Danio rerio Huntingtin-interacting protein K (hypk)

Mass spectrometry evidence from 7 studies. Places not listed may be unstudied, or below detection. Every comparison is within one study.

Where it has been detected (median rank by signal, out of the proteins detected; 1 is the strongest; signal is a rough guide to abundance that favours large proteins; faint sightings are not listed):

  endothelial cells; rank 470 of 2000 (1 study)
  larva; rank 800 of 1300 (1 study)
  larval trunk; rank 1700 of 5700 (1 study)
  liver; rank 2200 of 5200 (1 study)
  ventricle; rank 2300 of 5000 (1 study)
  embryo; rank 2600 of 3800 (1 study)
  atrium; rank 3100 of 5300 (1 study)
  PAC2 cells; rank 3700 of 6400 (1 study)